Title: Protein content of wild-type Chlamydomonas reinhardtii cells grown photoautotrophically (1 to 342 of 2052)

The wild-type laboratory strain CC-125 of the unicellular green alga Chlamydomonas reinhardtii was grown in a minimal high-salt medium under continuous low white light, so that it depended on photosynthesis for carbon. Whole-cell protein extracts were digested and analysed by label-free LC-MS/MS, and proteins are ranked by spectral counts.

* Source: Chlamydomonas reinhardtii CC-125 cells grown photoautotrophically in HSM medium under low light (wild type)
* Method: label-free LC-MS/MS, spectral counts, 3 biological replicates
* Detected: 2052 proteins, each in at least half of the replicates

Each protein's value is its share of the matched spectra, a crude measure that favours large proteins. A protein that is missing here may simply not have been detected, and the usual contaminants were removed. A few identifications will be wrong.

* NP_958405.1_48 ribulose-1,5-bisphosphate carboxylase/oxygenase large subunit  8200 ppm
* NP_958414.1_57 ATP synthase CF1 beta subunit  7800 ppm
* CHLRE_06g263450v5 Elongation factor Tu, chloroplastic  6700 ppm
* CHLRE_09g392867v5 Uncharacterized protein  6200 ppm
* NP_958388.1_31 photosystem II 47 kDa protein  5700 ppm
* CHLRE_12g516200v5 Elongation factor Tu, chloroplastic  5100 ppm
* CHLRE_03g180750v5 5-methyltetrahydropteroyltriglutamate--homocysteine S-methyltransferase  5100 ppm
* PSBP Oxygen-evolving enhancer protein 2, chloroplastic  4900 ppm
* GAPA Glyceraldehyde-3-phosphate dehydrogenase A, chloroplastic  4700 ppm
* CHLRE_09g396213v5 Uncharacterized protein  4700 ppm
* NP_958406.1_49 ATP synthase CF1 alpha subunit  4700 ppm
* CHLRE_03g204250v5 Adenosylhomocysteinase  4500 ppm
* ATP2 ATP synthase subunit beta, mitochondrial  4400 ppm
* CHLRE_01g042750v5 Aconitate hydratase, mitochondrial  4400 ppm
* TUBB1 Tubulin beta-1/beta-2 chain  4300 ppm
* CHLRE_06g284250v5 Chlorophyll a-b binding protein, chloroplastic  4200 ppm
* ALDCHL Fructose-bisphosphate aldolase 1, chloroplastic  4100 ppm
* NP_958362.1_5 elongation factor Tu  4100 ppm
* NP_958422.1_65 photosystem II 44 kDa protein  3900 ppm
* CHLRE_11g467770v5 Phosphoglycerate kinase  3900 ppm
* NP_958420.1_63 photosystem II protein D2  3900 ppm
* CHLRE_01g044800v5 formate C-acetyltransferase  3800 ppm
* CHLRE_02g080200v5 transketolase  3800 ppm
* RBCS1/RBCS2 Ribulose bisphosphate carboxylase small subunit, chloroplastic 1  3600 ppm
* CHLRE_12g514050v5 glutamate synthase (ferredoxin)  3600 ppm
* CHLRE_02g076250v5 Elongation factor G, chloroplastic  3500 ppm
* TUBA1 Tubulin alpha-1 chain  3500 ppm
* Cre06.g307500.t1.1  3500 ppm
* PRKA Phosphoribulokinase, chloroplastic  3500 ppm
* CHLRE_08g372100v5 Uncharacterized protein  3200 ppm
* CHLRE_06g269050v5 NAD(P)-binding domain-containing protein  3200 ppm
* CHLRE_09g397697v5 Large ribosomal subunit protein uL4 C-terminal domain-containing protein  3100 ppm
* CHLRE_08g359350v5 Biotin carboxylase  3100 ppm
* METM S-adenosylmethionine synthase  3100 ppm
* CHLRE_06g250100v5 Uncharacterized protein  3100 ppm
* CHLRE_07g344400v5 Phosphoglycerate dehydrogenase  3100 ppm
* Cre02.g116750.t1.1  3100 ppm
* Cre10.g452800.t1.2  3000 ppm
* CHLRE_13g567950v5 Glucose-1-phosphate adenylyltransferase  2800 ppm
* CHLRE_04g222700v5 Elongation factor 3  2800 ppm
* Cre03.g188250.t1.2  2800 ppm
* Lhcb4 Chlorophyll a-b binding protein CP29  2700 ppm
* CHLRE_11g476750v5 Ferredoxin--NADP reductase, chloroplastic  2700 ppm
* CHLRE_03g185550v5 Sedoheptulose-1,7-bisphosphatase, chloroplastic  2700 ppm
* CHLRE_12g534800v5 Glycine cleavage system P protein  2600 ppm
* CHLRE_08g358580v5 Carbamoyl phosphate synthase arginine-specific large chain, chloroplastic  2500 ppm
* NP_958375.1_18 photosystem I P700 chlorophyll a apoprotein A1  2500 ppm
* NP_958402.1_45 ribosomal protein S3  2500 ppm
* CHLRE_12g485800v5 AAA+ ATPase domain-containing protein  2400 ppm
* CHLRE_12g513200v5 phosphopyruvate hydratase  2400 ppm
* CHLRE_12g483950v5 Malate dehydrogenase  2400 ppm
* NP_958358.1_1 cytochrome f  2400 ppm
* CHLRE_12g490350v5 4-hydroxy-3-methylbut-2-en-1-yl diphosphate synthase (ferredoxin), chloroplastic  2400 ppm
* CHLRE_10g461050v5 H(+)-transporting two-sector ATPase  2300 ppm
* NP_958377.1_20 photosystem II protein D1  2300 ppm
* Cre02.g088200.t1.2  2300 ppm
* CHLRE_08g358526v5 ADP,ATP carrier protein  2300 ppm
* CHLRE_03g158900v5 Dihydrolipoamide acetyltransferase component of pyruvate dehydrogenase complex  2300 ppm
* CHLRE_01g054500v5 NAD(P) transhydrogenase, mitochondrial  2300 ppm
* Cre16.g673650.t1.1  2300 ppm
* CHLRE_12g520500v5 60S acidic ribosomal protein P0  2200 ppm
* CHLRE_06g308250v5 40S ribosomal protein S4  2200 ppm
* CHLRE_07g339150v5 Uncharacterized protein  2200 ppm
* CHLRE_04g231222v5 SRCR domain-containing protein  2200 ppm
* GSA Glutamate-1-semialdehyde 2,1-aminomutase, chloroplastic  2100 ppm
* CHLRE_01g050950v5 Geranylgeranyl diphosphate reductase, chloroplastic  2100 ppm
* Cre04.g229300.t1.1  2100 ppm
* PORA Protochlorophyllide reductase, chloroplastic  2100 ppm
* CHLRE_12g509750v5 Uncharacterized protein  2100 ppm
* Cre13.g565800.t1.2  2000 ppm
* PSAF Photosystem I reaction center subunit III, chloroplastic  2000 ppm
* CHLRE_04g214500v5 Isocitrate dehydrogenase [NADP]  2000 ppm
* CHLRE_02g081250v5 Uncharacterized protein  2000 ppm
* CHLRE_16g672650v5 Mitochondrial substrate carrier protein  2000 ppm
* CHLRE_09g415550v5 Uncharacterized protein  2000 ppm
* Cre03.g194850.t1.2  2000 ppm
* CHLRE_06g282800v5 isocitrate lyase  2000 ppm
* ABT ADP,ATP carrier protein  2000 ppm
* ATPC ATP synthase gamma chain, chloroplastic  2000 ppm
* P52908 14-3-3-like protein  1900 ppm
* CHLRE_10g434750v5 Acetohydroxy-acid reductoisomerase  1900 ppm
* PETs Polyprotein of EF-Ts, chloroplastic  1900 ppm
* CHLRE_06g278210v5 phosphoglucomutase (alpha-D-glucose-1,6-bisphosphate-dependent)  1900 ppm
* CHLRE_03g175400v5 Glucose-6-phosphate isomerase  1900 ppm
* GBLP Small ribosomal subunit protein RACK1  1900 ppm
* Cre06.g257601.t1.2  1900 ppm
* CHLRE_16g659950v5 Uncharacterized protein  1900 ppm
* CHLRE_06g294950v5 Uncharacterized protein  1800 ppm
* CHLREDRAFT_168484 Small ribosomal subunit protein eS1  1800 ppm
* CHLRE_01g013700v5 Uncharacterized protein  1800 ppm
* CHLRE_06g258800v5 Pherophorin domain-containing protein  1800 ppm
* psaD Photosystem I reaction center subunit II, chloroplastic  1800 ppm
* NP_958391.1_34 ribosomal protein S2  1800 ppm
* CHLRE_16g663900v5 Porphobilinogen deaminase, chloroplastic  1800 ppm
* CHLRE_17g720050v5 AAA+ ATPase domain-containing protein  1800 ppm
* CHLRE_10g452450v5 Uncharacterized protein  1800 ppm
* FAP Fatty acid photodecarboxylase, chloroplastic  1800 ppm
* CHLRE_06g306300v5 Mg-protoporphyrin IX chelatase  1800 ppm
* CHLRE_02g099850v5 Pyruvate dehydrogenase E1 component subunit alpha  1800 ppm
* CHLRE_07g325736v5 Plastid lipid-associated protein/fibrillin conserved domain-containing protein  1800 ppm
* CHLRE_02g081050v5 Flagellar associated protein  1700 ppm
* CHLRE_04g217550v5 Eukaryotic translation initiation factor 3 subunit C  1700 ppm
* CHLRE_12g552200v5 Alpha-1,4 glucan phosphorylase  1700 ppm
* CHLRE_01g020918v5 Peptidase M16C associated domain-containing protein  1700 ppm
* CHLRE_10g451900v5 threonine synthase  1700 ppm
* Cre16.g664550.t1.2  1700 ppm
* CHLRE_12g537200v5 2-oxoglutarate dehydrogenase, mitochondrial  1700 ppm
* CHLRE_01g002500v5 Uncharacterized protein  1700 ppm
* CHLRE_08g364800v5 phosphoribosylformylglycinamidine synthase  1700 ppm
* Cre06.g309100.t1.2  1700 ppm
* NP_958404.1_47 photosystem I P700 chlorophyll a apoprotein A2  1700 ppm
* PSBQ Oxygen-evolving enhancer protein 3, chloroplastic  1700 ppm
* Cre01.g066917.t1.1  1700 ppm
* Cre04.g232104.t1.1  1700 ppm
* CHLRE_02g076350v5 Vacuolar proton pump subunit B  1700 ppm
* CHLRE_12g530650v5 Glutamine synthetase  1600 ppm
* CHLRE_06g278255v5 Uncharacterized protein  1600 ppm
* CHLRE_06g278185v5 UDP-glucose 6-dehydrogenase  1600 ppm
* CHLRE_11g477950v5 ADP-ribosylglycohydrolase  1600 ppm
* CHLRE_12g510650v5 fructose-bisphosphatase  1600 ppm
* CAH1 Carbonic anhydrase 1  1600 ppm
* CHLRE_02g102250v5 40S ribosomal protein S3  1600 ppm
* Cre12.g548400.t1.2  1600 ppm
* CHLRE_02g113200v5 Glutamine synthetase  1600 ppm
* CHLRE_06g269950v5 Uncharacterized protein  1600 ppm
* CHLRE_06g258700v5 Uncharacterized protein  1500 ppm
* CHLRE_12g528000v5 CBS domain-containing protein  1500 ppm
* CHLRE_02g097900v5 Aspartate aminotransferase  1500 ppm
* CHLRE_05g233800v5 Glycine--tRNA ligase  1500 ppm
* Cre06.g257500.t1.2  1500 ppm
* Cre06.g272650.t1.2  1500 ppm
* CHLRE_10g444700v5 1,4-alpha-glucan branching enzyme  1500 ppm
* CHLRE_02g143200v5 Alanine--tRNA ligase  1500 ppm
* CHLRE_06g272950v5 Uncharacterized protein  1500 ppm
* CHLRE_03g206600v5 dihydroxy-acid dehydratase  1500 ppm
* CHLRE_16g677000v5 Uncharacterized protein  1500 ppm
* CHLRE_06g298650v5 RNA helicase  1500 ppm
* CHLRE_05g241950v5 Uncharacterized protein  1500 ppm
* NP_958415.1_58 hypothetical protein  1500 ppm
* CHLRE_06g263250v5 Uncharacterized protein  1500 ppm
* CHLRE_18g749447v5 ACT domain-containing protein  1500 ppm
* CHLRE_12g523850v5 mitochondrial processing peptidase  1500 ppm
* CHLRE_01g004500v5 Aconitase/3-isopropylmalate dehydratase large subunit alpha/beta/alpha domain-containing protein  1500 ppm
* CHLRE_09g389689v5 aspartate-semialdehyde dehydrogenase  1500 ppm
* Cre07.g336950.t1.1  1500 ppm
* CHLRE_07g340350v5 Uncharacterized protein  1500 ppm
* CHLRE_12g497300v5 Rhodanese domain-containing protein  1400 ppm
* Cre03.g144807.t1.1  1400 ppm
* CHLRE_03g189800v5 peptidylprolyl isomerase  1400 ppm
* CHLRE_09g386750v5 Histidine kinase/HSP90-like ATPase domain-containing protein  1400 ppm
* CHLRE_01g047750v5 60S ribosomal protein L18a  1400 ppm
* CHLRE_09g416050v5 argininosuccinate synthase  1400 ppm
* CHLRE_03g160500v5 Lysine--tRNA ligase  1400 ppm
* CHLRE_09g394200v5 FAS1 domain-containing protein  1400 ppm
* CHLRE_01g039300v5 Polyadenylate-binding protein  1400 ppm
* CHLRE_06g272800v5 40S ribosomal protein S8  1400 ppm
* CHLRE_07g331550v5 Phosphoserine aminotransferase  1400 ppm
* CHLRE_12g537800v5 60S ribosomal protein L7  1400 ppm
* CHLRE_14g630100v5 60S ribosomal protein L13  1400 ppm
* Cre10.g436050.t1.2  1400 ppm
* NP_958396.1_39 photosystem II protein V  1400 ppm
* CHLRE_13g564250v5 Eukaryotic translation initiation factor 3 subunit A  1400 ppm
* Cre10.g425900.t1.2  1400 ppm
* CHLRE_13g581600v5 Uncharacterized protein  1300 ppm
* CHLRE_14g630847v5 Uncharacterized protein  1300 ppm
* CHLRE_12g517900v5 Protein translocase subunit SecA  1300 ppm
* CHLRE_02g141400v5 phosphoenolpyruvate carboxykinase (ATP)  1300 ppm
* CHLRE_10g417700v5 Uncharacterized protein  1300 ppm
* Cre01.g032300.t1.2  1300 ppm
* CHLRE_12g519100v5 acetyl-CoA carboxytransferase  1300 ppm
* Cre12.g514850.t1.2  1300 ppm
* PETO Cytochrome b6-f complex subunit petO, chloroplastic  1300 ppm
* CHLRE_01g011000v5 Uncharacterized protein  1300 ppm
* CHLRE_06g279150v5 aspartate--tRNA ligase  1300 ppm
* CHLRE_10g451950v5 Aminotransferase class I/classII large domain-containing protein  1300 ppm
* CHLRE_06g288700v5 D-lactate dehydrogenase (cytochrome)  1300 ppm
* CHLRE_13g604650v5 Peptidase M24 domain-containing protein  1300 ppm
* Cre09.g410700.t1.2  1300 ppm
* CHLRE_02g088900v5 Ribosomal protein  1300 ppm
* CHLRE_12g533550v5 Pyruvate kinase  1300 ppm
* CHLRE_10g430501v5 PB1 domain-containing protein  1300 ppm
* CHLRE_06g282000v5 starch synthase  1300 ppm
* CHLRE_07g353450v5 Acetyl-coenzyme A synthetase  1300 ppm
* CHLRE_01g039250v5 Small ribosomal subunit protein uS5  1300 ppm
* P53498 Actin  1300 ppm
* CHLRE_11g477850v5 Uncharacterized protein  1300 ppm
* CHLRE_10g436550v5 Uncharacterized protein  1300 ppm
* CHLRE_02g114600v5 Peroxiredoxin  1300 ppm
* CHLRE_09g394436v5 H(+)-exporting diphosphatase  1300 ppm
* THI1 Thiamine thiazole synthase, chloroplastic  1300 ppm
* CHLRE_05g237450v5 Sigma 54 modulation/S30EA ribosomal protein C-terminal domain-containing protein  1300 ppm
* CHLRE_13g565850v5 Coatomer subunit alpha  1300 ppm
* CHLRE_13g573351v5 Small ribosomal subunit protein uS9c  1300 ppm
* CHLRE_07g338050v5 Uncharacterized protein  1300 ppm
* CHLRE_01g005150v5 Aminotransferase class V domain-containing protein  1200 ppm
* RPS14 Small ribosomal subunit protein uS11  1200 ppm
* CHLRE_08g359750v5 Uncharacterized protein  1200 ppm
* CHLRE_06g293950v5 Serine hydroxymethyltransferase  1200 ppm
* CHLRE_02g097800v5 ABC transporter, multidrug resistance associated protein  1200 ppm
* CHLRE_12g494050v5 Large ribosomal subunit protein uL6 alpha-beta domain-containing protein  1200 ppm
* Cre16.g687900.t1.2  1200 ppm
* CHLRE_06g294650v5 alanine--glyoxylate transaminase  1200 ppm
* Cre06.g278213.t1.1  1200 ppm
* CHLRE_16g650550v5 Nucleoside diphosphate kinase  1200 ppm
* Cre11.g467573.t1.1  1200 ppm
* CHLRE_12g500150v5 Aldehyde dehydrogenase domain-containing protein  1200 ppm
* CHLREDRAFT_126059 Small ribosomal subunit protein uS2  1200 ppm
* CHLRE_12g535950v5 Uncharacterized protein  1200 ppm
* CHLRE_02g080700v5 Uncharacterized protein  1200 ppm
* CHLRE_13g566000v5 Formate--tetrahydrofolate ligase  1200 ppm
* CHLRE_10g440050v5 NAD-dependent epimerase/dehydratase domain-containing protein  1200 ppm
* CHLRE_16g696000v5 Uncharacterized protein  1200 ppm
* CHLRE_06g273700v5 Photosystem II stability/assembly factor  1200 ppm
* CHLRE_07g343700v5 dihydrolipoyllysine-residue succinyltransferase  1100 ppm
* CHLRE_09g386758v5 Acetolactate synthase  1100 ppm
* CHLRE_03g193800v5 asparagine--tRNA ligase  1100 ppm
* CHLRE_03g172300v5 CR057 protein  1100 ppm
* CHLRE_17g712300v5 Uncharacterized protein  1100 ppm
* CHLRE_05g234638v5 amidophosphoribosyltransferase  1100 ppm
* CHLRE_08g362450v5 Alpha-amylase  1100 ppm
* CHLRE_12g512000v5 Golgi apparatus protein 1  1100 ppm
* CHLRE_12g498250v5 Uncharacterized protein  1100 ppm
* CHLRE_06g272050v5 phosphoglycerate mutase (2,3-diphosphoglycerate-independent)  1100 ppm
* Cre12.g509650.t1.2  1100 ppm
* CHLRE_05g242000v5 Mg-protoporphyrin IX chelatase  1100 ppm
* CHLRE_12g493250v5 cGMP-dependent protein kinase  1100 ppm
* CHLRE_06g254400v5 fumarate hydratase  1100 ppm
* Cre10.g435800.t1.2  1100 ppm
* CHLRE_01g005050v5 Golgi apparatus protein 1  1100 ppm
* CHLRE_09g411900v5 Serine hydroxymethyltransferase  1000 ppm
* CHLRE_01g004300v5 Asparagine synthetase [glutamine-hydrolyzing]  1000 ppm
* CHLRE_10g441400v5 Nop domain-containing protein  1000 ppm
* CHLRE_06g272850v5 Uncharacterized protein  1000 ppm
* CHLRE_02g083950v5 30S ribosomal protein 3, chloroplastic  1000 ppm
* CHLRE_03g193750v5 Aminomethyltransferase  1000 ppm
* CHLRE_10g427700v5 RNA helicase  1000 ppm
* CHLRE_17g746997v5 alcohol dehydrogenase  1000 ppm
* NP_958369.1_12 ribosomal protein L2  1000 ppm
* CHLRE_02g092900v5 GMP synthase [glutamine-hydrolyzing]  1000 ppm
* CHLRE_07g344950v5 Chlorophyll a-b binding protein, chloroplastic  1000 ppm
* PURA Adenylosuccinate synthetase, chloroplastic  1000 ppm
* CHLRE_17g705000v5 Uncharacterized protein  1000 ppm
* CHLRE_02g101400v5 Clathrin heavy chain  1000 ppm
* CHLRE_07g331900v5 Small ribosomal subunit protein uS15 N-terminal domain-containing protein  1000 ppm
* NP_958376.1_19 ribosomal protein S4  1000 ppm
* CHLRE_18g749847v5 Dihydrolipoyl dehydrogenase  990 ppm
* CHLRE_09g386400v5 E1 ubiquitin-activating enzyme  980 ppm
* Cre09.g394750.t1.2  980 ppm
* CHLRE_09g388200v5 Uncharacterized protein  980 ppm
* CHLRE_12g537581v5 MGS-like domain-containing protein  980 ppm
* CHLRE_12g511900v5 Ribulose-phosphate 3-epimerase  970 ppm
* CHLRE_03g169400v5 UDP-glucuronate decarboxylase  970 ppm
* CHLRE_10g433600v5 methylenetetrahydrofolate reductase (NADH)  970 ppm
* CHLRE_16g690431v5 FAD-binding domain-containing protein  970 ppm
* CHLRE_03g182150v5 TPM domain-containing protein  970 ppm
* CHLRE_12g517150v5 Uncharacterized protein  970 ppm
* CHLRE_16g685550v5 Cysteine synthase  960 ppm
* CHLRE_06g278750v5 Uncharacterized protein  960 ppm
* PETE Plastocyanin, chloroplastic  960 ppm
* Cre03.g156900.t1.2  960 ppm
* CHLRE_17g721500v5 Starch synthase, chloroplastic/amyloplastic  950 ppm
* CHLRE_17g722750v5 Uncharacterized protein  950 ppm
* CHLRE_02g147900v5 Pyruvate kinase  950 ppm
* CHLRE_02g090850v5 Clp R domain-containing protein  950 ppm
* CHLRE_05g245900v5 Branched-chain-amino-acid aminotransferase  940 ppm
* NP_958373.2_16 ribosomal protein L5  940 ppm
* CHLRE_02g091050v5 Delta-aminolevulinic acid dehydratase  940 ppm
* CHLRE_06g278170v5 FAS1 domain-containing protein  940 ppm
* CHLRE_07g340200v5 Uncharacterized protein  940 ppm
* CHLRE_02g077300v5 rRNA 2'-O-methyltransferase fibrillarin  940 ppm
* CHLRE_17g696250v5 MI domain-containing protein  940 ppm
* CHLRE_10g429100v5 proline--tRNA ligase  930 ppm
* CHLRE_01g055408v5 acetate--CoA ligase  930 ppm
* CHLRE_09g396400v5 Bi-ubiquitin  930 ppm
* CHLRE_12g495850v5 3-oxoacyl-[acyl-carrier-protein] reductase  930 ppm
* CHLRE_14g621450v5 Large ribosomal subunit protein uL18 C-terminal eukaryotes domain-containing protein  920 ppm
* Cre02.g080650.t1.2  920 ppm
* PHOT Phototropin  920 ppm
* CHLRE_09g416850v5 Rhodanese domain-containing protein  910 ppm
* CHLRE_17g697450v5 Eukaryotic translation initiation factor 3 subunit L  910 ppm
* CHLRE_17g734200v5 Aminotransferase class I/classII large domain-containing protein  900 ppm
* CHLRE_12g500500v5 Methyltransferase  900 ppm
* CHLRE_01g016514v5 Dihydrolipoyl dehydrogenase  900 ppm
* NP_958423.1_66 photosystem I subunit VII  900 ppm
* CHLRE_17g701200v5 Large ribosomal subunit protein eL14 domain-containing protein  900 ppm
* CHLRE_12g529651v5 60S ribosomal protein L7a  890 ppm
* CHLRE_12g546050v5 1-deoxy-D-xylulose-5-phosphate reductoisomerase  880 ppm
* CHLRE_09g401900v5 VWFA domain-containing protein  880 ppm
* CHLRE_03g203850v5 sulfate adenylyltransferase  880 ppm
* CHLRE_07g335400v5 ABC transporter domain-containing protein  880 ppm
* CHLRE_06g258733v5 2-isopropylmalate synthase  880 ppm
* CHLRE_02g101350v5 Ribosomal protein  880 ppm
* CHLRE_14g619133v5 Succinate dehydrogenase [ubiquinone] flavoprotein subunit, mitochondrial  870 ppm
* CHLRE_13g566650v5 Long-chain-fatty-acid--CoA ligase  870 ppm
* CHLRE_09g407700v5 Uncharacterized protein  870 ppm
* CHLRE_11g467723v5 3-oxoacyl-[acyl-carrier-protein] synthase  870 ppm
* NP_958410.1_53 ATP synthase CF0 B subunit  870 ppm
* Cre09.g396300.t1.2  860 ppm
* CHLRE_09g401886v5 Cytochrome c peroxidase, mitochondrial  860 ppm
* CHLRE_02g143250v5 Isopropylmalate dehydrogenase-like domain-containing protein  860 ppm
* Cre06.g283050.t1.2  850 ppm
* Cre10.g459200.t1.2  850 ppm
* CHLRE_03g146187v5 Probable N-acetyl-gamma-glutamyl-phosphate reductase, chloroplastic  850 ppm
* CHLRE_03g143887v5 arginine--tRNA ligase  850 ppm
* CHLRE_15g635850v5 F-ATPase gamma subunit  850 ppm
* CHLRE_09g396100v5 Pherophorin domain-containing protein  850 ppm
* CHLRE_06g259100v5 Uncharacterized protein  850 ppm
* CHLRE_03g190100v5 Eukaryotic translation initiation factor 3 subunit B  840 ppm
* CHLRE_12g495951v5 Peptidyl-prolyl cis-trans isomerase  840 ppm
* CHLRE_09g393200v5 Uncharacterized protein  840 ppm
* CHLRE_17g741450v5 Uncharacterized protein  840 ppm
* CHLRE_12g532550v5 60S ribosomal protein L13a  830 ppm
* CHLRE_07g318750v5 Phosphoribosylformylglycinamidine cyclo-ligase  830 ppm
* CHLRE_06g282500v5 Large ribosomal subunit protein uL23c  830 ppm
* CHLRE_09g392350v5 RRM domain-containing protein  830 ppm
* CHLRE_14g621650v5 Malonyl-CoA:ACP transacylase (MAT) domain-containing protein  830 ppm
* CHLRE_12g526800v5 6-phosphogluconate dehydrogenase, decarboxylating  830 ppm
* CHLRE_01g029750v5 adenylate kinase  820 ppm
* CHLRE_17g719000v5 RNA helicase  820 ppm
* CHLRE_11g477300v5 Phosphatase PP2A regulatory subunit A/Splicing factor 3B subunit 1-like HEAT repeat domain-containing protein  820 ppm
* ppa1 Soluble inorganic pyrophosphatase 1, chloroplastic  820 ppm
* CHLRE_06g290950v5 Small ribosomal subunit protein uS7 domain-containing protein  810 ppm
* CHLRE_17g726850v5 TROVE domain-containing protein  810 ppm
* Cre02.g087700.t1.2  810 ppm
* CHLRE_17g703700v5 Succinate--CoA ligase [ADP-forming] subunit beta, mitochondrial  810 ppm
* CHLRE_12g525200v5 Nucleolar protein 56  810 ppm
* CHLRE_03g171950v5 phosphoenolpyruvate carboxylase  810 ppm
* CHLRE_05g233900v5 Plant heme peroxidase family profile domain-containing protein  790 ppm
* CHLRE_10g420750v5 Ribosomal protein eL8/eL30/eS12/Gadd45 domain-containing protein  790 ppm
* CHLRE_09g400650v5 40S ribosomal protein S6  790 ppm
* ppa2 Soluble inorganic pyrophosphatase 2  790 ppm
* CHLRE_06g310750v5 Coatomer subunit gamma  790 ppm
* Cre10.g452050.t1.2  790 ppm
* CHLRE_11g481126v5 Oxidoreductase FAD/NAD(P)-binding domain-containing protein  790 ppm
* CHLRE_05g247450v5 Rhodanese domain-containing protein  790 ppm
* CHLRE_06g293582v5 Leucine--tRNA ligase  790 ppm
* Cre06.g272900.t1.2  790 ppm
* CHLRE_03g166050v5 Uncharacterized protein  790 ppm
* CHLRE_17g718500v5 Peptidase M11 gametolysin domain-containing protein  790 ppm
* CHLRE_07g325500v5 magnesium chelatase  780 ppm
* CHLRE_10g443250v5 T-complex protein 1 subunit gamma  780 ppm
* CHLRE_01g002300v5 Peptidyl-prolyl cis-trans isomerase  770 ppm

The most abundant proteins are dominated by the chloroplast: the Rubisco large and small subunits, CF1 ATP synthase subunits, photosystem II core proteins, chloroplast elongation factor Tu, and Calvin–Benson cycle enzymes such as GAPA, phosphoribulokinase, aldolase and sedoheptulose-1,7-bisphosphatase. ADP-glucose pyrophosphorylase (glucose-1-phosphate adenylyltransferase), which supplies the starch pathway, is also among the more abundant proteins. Values are each protein's share of all spectral counts in the sample, not absolute amounts.